## Chlorocebus sabaeus PEX11B – Peroxisomal biogenesis factor 11 beta [A0A0D9S5W3]

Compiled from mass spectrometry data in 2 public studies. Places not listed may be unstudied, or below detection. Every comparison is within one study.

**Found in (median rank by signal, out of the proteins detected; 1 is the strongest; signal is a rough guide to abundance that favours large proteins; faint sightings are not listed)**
• Vero E6 cells; rank 1600 of 4000 (1 study)
• Vero E6 cells (Chlorocebus sabaeus with Severe acute respiratory syndrome coronavirus 2); rank 2400 of 4300 (1 study)
• COS-7 cells; rank 3400 of 7900 (1 study)